EXFABP – Extracellular fatty acid-binding protein, Gallus gallus [A0A1D5NW85]

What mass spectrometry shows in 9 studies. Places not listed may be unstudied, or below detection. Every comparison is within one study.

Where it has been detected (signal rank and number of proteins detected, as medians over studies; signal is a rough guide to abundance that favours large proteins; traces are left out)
- eggshell [no. 34 of 95 (1 study)]
- egg vitelline membrane [no. 76 of 120 (1 study)]
- blood plasma [no. 210 of 660 (1 study)]
- egg tooth [no. 890 of 1400 (1 study)]
- brain [no. 2900 of 6300 (1 study)]
- midbrain [no. 3700 of 5800 (1 study)]
- bursa of Fabricius (Gallus gallus with Reticuloendotheliosis virus) [no. 3900 of 5600 (1 study)]

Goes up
- chondrogenic micromass cultures from chicken embryonic limb bud chondroprogenitor cells | day 15 vs day 1 of chondrogenic culture | quantified only in Day 15 (n=3)
- chondrogenic micromass cultures from chicken embryonic limb bud chondroprogenitor cells | day 6 vs day 1 of chondrogenic culture | quantified only in Day 6 (n=3)

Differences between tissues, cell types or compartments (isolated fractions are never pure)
- Gallus gallus embryo cells | migrasomes (collagen) vs cell body | 1.9x lower (n=3)
- Gallus gallus embryo cells | migrasomes (trypsin) vs cell body | 2.1x lower (n=2)